## DNASE1L1 (Deoxyribonuclease) in Canis lupus

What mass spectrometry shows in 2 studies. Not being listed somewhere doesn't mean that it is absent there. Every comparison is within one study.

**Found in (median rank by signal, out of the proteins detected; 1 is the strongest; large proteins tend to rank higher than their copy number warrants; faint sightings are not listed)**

• endothelial colony-forming cells: rank 1600 of 7200 (1 study)

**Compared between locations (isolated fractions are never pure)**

• pooled cerebrospinal fluid from dogs | SEC fraction 3 (EV-enriched) vs intact CSF | 31× higher (n=3)
• pooled cerebrospinal fluid from dogs | SEC fraction 3 vs SEC fraction 5 | 4.3× higher (n=3)